Sorbitol dehydrogenase (SORD) in Gallus gallus

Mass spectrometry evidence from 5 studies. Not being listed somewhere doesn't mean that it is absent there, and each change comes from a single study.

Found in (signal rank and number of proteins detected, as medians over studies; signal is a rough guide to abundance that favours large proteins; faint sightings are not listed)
* liver — #170 of 3300 (2 studies, 160 to 180)
* DT40 cells — #2000 of 5100 (2 studies, 1600 to 2500)
* brain — #2300 of 6300 (1 study)